Y43F8C.13 (Nucleoside hydrolase), Caenorhabditis elegans

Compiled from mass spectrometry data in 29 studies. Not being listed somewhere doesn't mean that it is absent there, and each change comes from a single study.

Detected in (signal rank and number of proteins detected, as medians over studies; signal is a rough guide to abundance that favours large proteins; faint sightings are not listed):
• gonad | rank 580 of 2500 (1 study)
• whole body | rank 990 of 5100 (8 studies, middle half 720 to 1400)
• whole worm | rank 530 of 1400 (1 study)
• L4 larva | rank 1100 of 6000 (1 study)
• whole animal | rank 940 of 4300 (5 studies, 110 to 1700)
• whole organism | rank 1100 of 4100 (6 studies, 860 to 1500)
• larva | rank 990 of 3300 (1 study)
• gravid adult | rank 1000 of 3400 (1 study)
• intestine | rank 870 of 2100 (1 study)
• young adult | rank 1400 of 4900 (3 studies, 680 to 1400)
• adult worm | rank 1100 of 2100 (1 study)
• dauer larva | rank 1400 of 3100 (1 study)

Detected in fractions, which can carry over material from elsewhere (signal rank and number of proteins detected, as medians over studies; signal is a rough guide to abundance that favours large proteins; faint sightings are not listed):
• L4 larva, mitochondria | rank 530 of 5900 (1 study)
• whole animal, polysomes | rank 570 of 2900 (1 study)
• whole-animal lysate, soluble fraction | rank 1100 of 4000 (1 study)

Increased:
• single whole adult Caenorhabditis elegans worms; adult day 5 vs adult day 1: 1.6x (n=11)
• whole daf-2(e1370) mutant Caenorhabditis elegans larvae; L3 larvae (exiting dauer) vs dauer larvae: 2.5x (n=3)
• whole adult C. elegans worms; day 5 vs day 1 of adulthood, wild type: 1.8x (n=4)
• whole adult C. elegans worms; daf-2(e1370) vs wild type, both at day 15 of adulthood: 1.9x (n=4)

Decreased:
• single whole adult Caenorhabditis elegans worms; adult day 10 vs adult day 1: 1.8x (n=10)
• single whole adult Caenorhabditis elegans worms; adult day 10 vs adult day 5: 2.9x (n=10)
• insoluble protein aggregates from Caenorhabditis elegans; day 6 vs day 0, wild type: 2.1x (n=3)
• whole adult C. elegans worms; day 15 vs day 1 of adulthood, wild type: 1.9x (n=4)
• whole adult Caenorhabditis elegans worms fed E. coli HT115; adult day 12 vs adult day 2, both control RNAi: 1.8x (n=5)
• whole 4-day-old adult Caenorhabditis elegans EG1285 unc-47p::GFP GABAergic reporter worms; 200 µg/mL silica nanoparticles vs water mock control: 2.4x (n=6)